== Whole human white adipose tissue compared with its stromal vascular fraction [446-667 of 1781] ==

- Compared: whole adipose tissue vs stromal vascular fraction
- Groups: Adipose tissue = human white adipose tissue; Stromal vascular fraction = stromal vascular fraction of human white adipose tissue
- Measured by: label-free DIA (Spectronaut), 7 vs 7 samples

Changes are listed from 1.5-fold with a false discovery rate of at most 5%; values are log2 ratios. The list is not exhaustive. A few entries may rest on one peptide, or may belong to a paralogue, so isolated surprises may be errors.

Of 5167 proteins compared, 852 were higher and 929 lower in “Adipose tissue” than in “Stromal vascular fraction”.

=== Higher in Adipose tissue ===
gene	description	log2 fold change	same direction in	q
C1S	Complement C1s subcomponent	+1.8	7/7	0.001
MMRN2	Multimerin-2	+1.8	7/7	0.0006
MCAM	Cell surface glycoprotein MUC18	+1.8	7/7	5e-08
IGHG1	Immunoglobulin heavy constant gamma 1	+1.8	7/7	2e-05
SAA1	Serum amyloid A-1 protein	+1.8	7/7	0.001
ECM1	Extracellular matrix protein 1	+1.8	7/7	0.002
DCUN1D3	DCN1-like protein 3	+1.8	7/7	1e-07
CREBZF	CREB/ATF bZIP transcription factor	+1.8	6/7	0.009
BAG3	BAG family molecular chaperone regulator 3	+1.8	7/7	8e-05
CADM1	Cell adhesion molecule 1	+1.8	7/7	4e-06
YAP1	Transcriptional coactivator YAP1	+1.8	7/7	4e-06
DAG1	Dystroglycan 1	+1.8	7/7	6e-07
GID8	Glucose-induced degradation protein 8 homolog	+1.8	7/7	0.006
VLDLR	Very low-density lipoprotein receptor	+1.8	7/7	6e-05
ORM1	Alpha-1-acid glycoprotein 1	+1.8	7/7	0.0008
MRPL38	Large ribosomal subunit protein mL38	+1.8	6/6	0.03
AKR1C3	Aldo-keto reductase family 1 member C3	+1.8	7/7	1e-05
BGN	Biglycan	+1.8	7/7	0.0009
SAR1B	Small COPII coat GTPase SAR1B	+1.7	7/7	1e-07
LMO7	LIM domain only protein 7	+1.7	7/7	0.0003
FHL1	Four and a half LIM domains protein 1	+1.7	7/7	3e-05
SPON1	Spondin-1	+1.7	7/7	2e-05
THUMPD3	tRNA (guanine(6)-N(2))-methyltransferase THUMP3	+1.7	5/6	0.03
STXBP1	Syntaxin-binding protein 1	+1.7	7/7	2e-07
FIS1	Mitochondrial fission 1 protein	+1.7	5/5	8e-05
PALM	Paralemmin-1	+1.7	7/7	3e-06
TOMM22	Mitochondrial import receptor subunit TOM22 homolog	+1.7	3/3	0.001
PDCD11	Protein RRP5 homolog	+1.7	7/7	0.0001
RDH5	Retinol dehydrogenase 5	+1.7	7/7	0.0006
FTL	Ferritin light chain	+1.7	7/7	0.0001
COPRS	Coordinator of PRMT5 and differentiation stimulator	+1.7	5/5	0.001
HEPACAM	Hepatic and glial cell adhesion molecule	+1.7	7/7	1e-06
HSPA2	Heat shock-related 70 kDa protein 2	+1.7	7/7	8e-06
COL5A2	Collagen alpha-2(V) chain	+1.7	7/7	0.001
RRAS2	Ras-related protein R-Ras2	+1.7	7/7	7e-07
PALM2AKAP2	PALM2-AKAP2 fusion protein	+1.7	7/7	4e-05
HYI	Putative hydroxypyruvate isomerase	+1.6	7/7	2e-05
DDX21	Nucleolar RNA helicase 2	+1.6	5/7	0.02
RETSAT	All-trans-retinol 13,14-reductase	+1.6	7/7	2e-05
ASAP3	Arf-GAP with SH3 domain, ANK repeat and PH domain-containing protein 3	+1.6	7/7	0.0009
TUBB6	Tubulin beta-6 chain	+1.6	7/7	6e-07
PLOD2	Procollagen-lysine,2-oxoglutarate 5-dioxygenase 2	+1.6	7/7	0.0002
ASS1	Argininosuccinate synthase	+1.6	7/7	5e-07
CAVIN3	Caveolae-associated protein 3	+1.6	7/7	3e-06
PBLD	Phenazine biosynthesis-like domain-containing protein	+1.6	6/6	0.0001
MSRB3	Methionine-R-sulfoxide reductase B3	+1.6	7/7	5e-06
ABCD2	ATP-binding cassette sub-family D member 2	+1.6	7/7	2e-05
COBLL1	Cordon-bleu protein-like 1	+1.6	7/7	5e-05
DHRS11	Dehydrogenase/reductase SDR family member 11	+1.6	7/7	0.0003
MTHFS	5-formyltetrahydrofolate cyclo-ligase	+1.6	7/7	0.005
ACAD11	Acyl-CoA dehydrogenase family member 11	+1.6	7/7	1e-05
DMD	Dystrophin	+1.6	7/7	2e-06
KEAP1	Kelch-like ECH-associated protein 1	+1.6	3/3	0.02
FTH1	Ferritin heavy chain	+1.6	7/7	0.0002
PXDN	Peroxidasin homolog	+1.6	7/7	0.002
LIMCH1	LIM and calponin homology domains-containing protein 1	+1.6	7/7	8e-06
SGCE	Epsilon-sarcoglycan	+1.6	7/7	2e-05
PEX14	Peroxisomal membrane protein PEX14	+1.6	7/7	6e-06
TOM1L2	TOM1-like protein 2	+1.6	7/7	7e-07
EIF4EBP2	Eukaryotic translation initiation factor 4E-binding protein 2	+1.6	3/3	0.002
PARVA	Alpha-parvin	+1.6	7/7	4e-07
CTIF	CBP80/20-dependent translation initiation factor	+1.6	7/7	0.0004
CAVIN1	Caveolae-associated protein 1	+1.6	7/7	7e-06
PECR	Peroxisomal trans-2-enoyl-CoA reductase	+1.6	7/7	0.0001
ALDH3A2	Aldehyde dehydrogenase family 3 member A2	+1.6	7/7	2e-06
SEC22B	Vesicle-trafficking protein SEC22b	+1.6	7/7	2e-07
SLC16A7	Monocarboxylate transporter 2	+1.5	7/7	0.0001
INF2	Inverted formin-2	+1.5	7/7	6e-07
C1QC	Complement C1q subcomponent subunit C	+1.5	6/6	0.002
CKB	Creatine kinase B-type	+1.5	7/7	0.0009
CFL2	Cofilin-2	+1.5	7/7	2e-05
SPARCL1	SPARC-like protein 1	+1.5	7/7	0.0002
DCXR	L-xylulose reductase	+1.5	7/7	0.0003
MTARC1	Mitochondrial amidoxime-reducing component 1	+1.5	7/7	0.0007
GLUL	Glutamine synthetase	+1.5	6/7	0.009
ACYP2	Acylphosphatase-2	+1.5	6/6	0.0002
ALDH1A1	Aldehyde dehydrogenase 1A1	+1.5	7/7	5e-05
RARRES2	Retinoic acid receptor responder protein 2	+1.5	7/7	1e-05
GPC4	Glypican-4	+1.5	5/5	0.02
RABIF	Guanine nucleotide exchange factor MSS4	+1.5	5/5	0.003
ACOX2	Peroxisomal acyl-coenzyme A oxidase 2	+1.5	7/7	0.0001
RRAS	Ras-related protein R-Ras	+1.5	7/7	2e-06
MVK	Mevalonate kinase	+1.5	4/4	0.002
HK2	Isoform of P52789, Hexokinase	+1.5	7/7	0.0005
PPA1	Inorganic pyrophosphatase	+1.5	7/7	3e-07
SERPINA3	Alpha-1-antichymotrypsin	+1.5	6/7	0.006
PFKFB1	6-phosphofructo-2-kinase/fructose-2,6-bisphosphatase 1	+1.5	5/5	0.002
MBD3	Methyl-CpG-binding domain protein 3	+1.5	2/2	0.02
PRDX6	Peroxiredoxin-6	+1.5	7/7	2e-05
ADH1B	All-trans-retinol dehydrogenase [NAD(+)] ADH1B	+1.5	7/7	0.004
C2CD2	C2 domain-containing protein 2	+1.5	7/7	0.001
IGHG4	Immunoglobulin heavy constant gamma 4	+1.5	7/7	0.001
ECM2	Extracellular matrix protein 2	+1.5	6/6	0.0001
CD248	Endosialin	+1.5	7/7	0.007
DDR2	Discoidin domain-containing receptor 2	+1.4	7/7	9e-07
PALS2	Protein PALS2	+1.4	7/7	2e-05
PHLDA3	Pleckstrin homology-like domain family A member 3	+1.4	6/6	0.0003
AZGP1	Zinc-alpha-2-glycoprotein	+1.4	7/7	0.002
AKAP1	A-kinase anchor protein 1, mitochondrial	+1.4	5/5	0.05
LGALS1	Galectin-1	+1.4	7/7	5e-06
SRPX2	Sushi repeat-containing protein SRPX2	+1.4	7/7	0.007
SHFL	Shiftless antiviral inhibitor of ribosomal frameshifting protein	+1.4	2/2	0.006
MAP4	Isoform of P27816, Microtubule-associated protein	+1.4	7/7	1e-05
APOC1	Apolipoprotein C-I	+1.4	7/7	3e-05
CRYBG1	Beta/gamma crystallin domain-containing protein 1	+1.4	7/7	0.003
QKI	KH domain-containing RNA-binding protein QKI	+1.4	6/7	0.01
HSPB2	Heat shock protein beta-2	+1.4	6/6	0.0007
QDPR	Dihydropteridine reductase	+1.4	7/7	0.0006
STAM	Signal transducing adapter molecule 1	+1.4	7/7	0.02
RBPMS	RNA-binding protein with multiple splicing	+1.4	7/7	0.0004
PCYT2	Ethanolamine-phosphate cytidylyltransferase	+1.4	7/7	7e-05

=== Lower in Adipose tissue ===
symbol	name	log2 fold change	same direction in	q
LUC7L2	Putative RNA-binding protein Luc7-like 2	-1.5	7/7	3e-05
HLA-DRB1	HLA class II histocompatibility antigen, DRB1 beta chain	-1.5	7/7	0.0005
HCLS1	Hematopoietic lineage cell-specific protein	-1.5	7/7	1e-05
DDX39A	ATP-dependent RNA helicase DDX39A	-1.4	3/3	0.02
SEC23B	Protein transport protein Sec23B	-1.4	7/7	1e-05
HNRNPF	Heterogeneous nuclear ribonucleoprotein F	-1.4	7/7	9e-06
SPPL2A	Signal peptide peptidase-like 2A	-1.4	7/7	0.001
TERF2IP	Telomeric repeat-binding factor 2-interacting protein 1	-1.4	5/5	6e-05
SMARCA2	SWI/SNF-related matrix-associated actin-dependent regulator of chromatin subfamily A member 2	-1.4	7/7	0.0004
CD44	CD44 antigen	-1.4	7/7	1e-06
SSR1	Translocon-associated protein subunit alpha	-1.4	7/7	0.002
ARHGAP18	Rho GTPase-activating protein 18	-1.4	7/7	5e-07
CLP1	Polyribonucleotide 5'-hydroxyl-kinase Clp1	-1.4	2/2	0.01
NOP58	Nucleolar protein 58	-1.4	7/7	3e-06
SCARA5	Scavenger receptor class A member 5	-1.4	3/3	0.03
GAR1	H/ACA ribonucleoprotein complex subunit 1	-1.4	7/7	5e-05
REFSEQ:XP_585019	taurus) similar to afamin	-1.4	7/7	0.005
TM9SF4	Transmembrane 9 superfamily member 4	-1.4	6/6	0.0006
BAZ1B	Tyrosine-protein kinase BAZ1B	-1.4	3/3	0.007
PDP1	[Pyruvate dehydrogenase [acetyl-transferring]]-phosphatase 1, mitochondrial	-1.4	4/4	0.0001
MX2	Interferon-induced GTP-binding protein Mx2	-1.4	7/7	2e-05
OSTC	Oligosaccharyltransferase complex subunit OSTC	-1.4	7/7	0.003
BCL10	B-cell lymphoma/leukemia 10	-1.4	4/4	0.002
AADAC	Arylacetamide deacetylase	-1.4	3/3	0.03
RBM39	RNA-binding protein 39	-1.4	7/7	0.0005
ZCCHC8	Zinc finger CCHC domain-containing protein 8	-1.4	2/2	0.004
HLA-DPB1	HLA class II histocompatibility antigen, DP beta 1 chain	-1.4	6/6	2e-05
PLCG2	1-phosphatidylinositol 4,5-bisphosphate phosphodiesterase gamma-2	-1.4	7/7	0.0006
SAP18	Histone deacetylase complex subunit SAP18	-1.4	6/6	4e-05
COLGALT1	Procollagen galactosyltransferase 1	-1.4	7/7	1e-05
HNRNPC	Isoform of P07910, RRM domain-containing protein	-1.4	7/7	2e-05
AIF1	Allograft inflammatory factor 1	-1.3	3/3	0.01
PRPF40A	Pre-mRNA-processing factor 40 homolog A	-1.3	5/6	0.008
ENDOD1	Endonuclease domain-containing 1 protein	-1.3	7/7	0.0003
ATG2B	Autophagy-related protein 2 homolog B	-1.3	2/2	0.01
ELAC2	Zinc phosphodiesterase ELAC protein 2	-1.3	4/4	0.008
VTN	Vitronectin	-1.3	7/7	0.0007
HSPA13	Heat shock 70 kDa protein 13	-1.3	7/7	0.0002
PSTPIP1	Proline-serine-threonine phosphatase-interacting protein 1	-1.3	6/6	0.0001
VSIR	V-type immunoglobulin domain-containing suppressor of T-cell activation	-1.3	4/4	0.03
BAX	Apoptosis regulator BAX	-1.3	7/7	5e-05
RPA1	Replication protein A 70 kDa DNA-binding subunit	-1.3	6/6	3e-05
FUT8	Alpha-(1,6)-fucosyltransferase	-1.3	5/5	0.0001
IFI16	Gamma-interferon-inducible protein 16	-1.3	7/7	2e-06
IDUA	Alpha-L-iduronidase	-1.3	5/5	0.0007
IFITM2	Interferon-induced transmembrane protein 2	-1.3	2/2	0.01
CALHM5	Calcium homeostasis modulator protein 5	-1.3	6/6	0.003
CNPY3	Protein canopy homolog 3	-1.3	5/5	0.0001
TP53I11	Tumor protein p53-inducible protein 11	-1.3	6/6	0.0008
MRC1	Macrophage mannose receptor 1	-1.3	7/7	0.0001
CTSH	Pro-cathepsin H	-1.3	5/5	0.0007
TCERG1	Transcription elongation regulator 1	-1.3	5/5	0.0006
NT5E	5'-nucleotidase	-1.3	6/6	3e-06
ANPEP	Aminopeptidase N	-1.3	7/7	1e-05
PLOD1	Procollagen-lysine,2-oxoglutarate 5-dioxygenase 1	-1.3	7/7	0.0001
OSTF1	Osteoclast-stimulating factor 1	-1.3	6/6	0.0002
TRPV2	Transient receptor potential cation channel subfamily V member 2	-1.3	5/5	0.006
MSR1	Macrophage scavenger receptor types I and II	-1.3	6/6	0.004
HCFC1	Host cell factor 1	-1.3	7/7	1e-05
UBTF	Nucleolar transcription factor 1	-1.3	7/7	8e-07
NOS2	Nitric oxide synthase, inducible	-1.3	5/5	0.0003
PDS5B	Sister chromatid cohesion protein PDS5 homolog B	-1.3	7/7	5e-05
MTG1	Mitochondrial ribosome-associated GTPase 1	-1.3	3/3	0.007
SRSF7	Serine/arginine-rich splicing factor 7	-1.3	7/7	4e-05
SNRPD3	Small nuclear ribonucleoprotein Sm D3	-1.3	7/7	3e-05
ETHE1	Persulfide dioxygenase ETHE1, mitochondrial	-1.3	7/7	9e-05
GLA	Alpha-galactosidase A	-1.3	2/2	0.02
SEPHS1	Selenide, water dikinase 1	-1.3	5/5	0.007
ZFR	Zinc finger RNA-binding protein	-1.3	5/5	2e-05
CD209	CD209 antigen	-1.3	6/6	0.005
ARPC1B	Actin-related protein 2/3 complex subunit 1B	-1.3	7/7	0.0003
ARAP1	Arf-GAP with Rho-GAP domain, ANK repeat and PH domain-containing protein 1	-1.3	5/5	0.006
S1PR2	Sphingosine 1-phosphate receptor 2	-1.3	4/4	0.003
DNAJC8	DnaJ homolog subfamily C member 8	-1.3	7/7	0.006
MYO18A	Unconventional myosin-XVIIIa	-1.3	7/7	0.0001
SRSF3	Serine/arginine-rich splicing factor 3	-1.3	7/7	0.0001
RPF2	Ribosome production factor 2 homolog	-1.2	5/5	0.02
IFITM3	Interferon-induced transmembrane protein 3	-1.2	7/7	3e-06
TRMT6	tRNA (adenine(58)-N(1))-methyltransferase non-catalytic subunit TRM6	-1.2	3/3	0.002
LCP2	Lymphocyte cytosolic protein 2	-1.2	7/7	0.0005
RFC4	Replication factor C subunit 4	-1.2	3/3	0.001
ATP2A3	Sarcoplasmic/endoplasmic reticulum calcium ATPase 3	-1.2	6/6	0.02
PPL	Periplakin	-1.2	7/7	6e-05
NAT10	RNA cytidine acetyltransferase	-1.2	3/3	0.002
WLS	Protein wntless homolog	-1.2	5/5	0.008
SIN3A	Paired amphipathic helix protein Sin3a	-1.2	4/5	0.01
THY1	Thy-1 membrane glycoprotein	-1.2	7/7	0.02
GPNMB	Transmembrane glycoprotein NMB	-1.2	4/4	0.001
FBL	rRNA 2'-O-methyltransferase fibrillarin	-1.2	7/7	7e-06
CARD19	Caspase recruitment domain-containing protein 19	-1.2	7/7	0.002
PDE4D	3',5'-cyclic-AMP phosphodiesterase 4D	-1.2	7/7	0.0003
TOP2B	DNA topoisomerase 2-beta	-1.2	6/6	1e-05
HEXA	Beta-hexosaminidase subunit alpha	-1.2	7/7	0.0002
PLBD2	Putative phospholipase B-like 2	-1.2	7/7	0.002
TRIM47	E3 ubiquitin-protein ligase TRIM47	-1.2	7/7	0.0002
NDUFA1	NADH dehydrogenase [ubiquinone] 1 alpha subcomplex subunit 1	-1.2	6/6	0.004
STXBP2	Syntaxin-binding protein 2	-1.2	4/4	0.02
SF3B5	Splicing factor 3B subunit 5	-1.2	2/2	0.01
SRP9	Signal recognition particle 9 kDa protein	-1.2	7/7	0.008
EBP	3-beta-hydroxysteroid-Delta(8),Delta(7)-isomerase	-1.2	7/7	0.001
SNRPF	Small nuclear ribonucleoprotein F	-1.2	7/7	0.002
PCYOX1L	Prenylcysteine oxidase 1-like	-1.2	4/4	0.007
RBBP5	Retinoblastoma-binding protein 5	-1.2	5/5	0.002
NBEAL2	Neurobeachin-like protein 2	-1.2	5/5	0.03
DDX5	Probable ATP-dependent RNA helicase DDX5	-1.2	7/7	2e-05
TOP1	DNA topoisomerase 1	-1.2	4/4	0.0001
RPL14	Large ribosomal subunit protein eL14	-1.2	7/7	0.001
LIG3	DNA ligase 3	-1.2	4/4	0.0004
SP1	Transcription factor Sp1	-1.2	2/2	0.005
DCPS	m7GpppX diphosphatase	-1.2	4/4	0.0004
HLA-A	HLA class I histocompatibility antigen, A alpha chain	-1.2	7/7	0.0001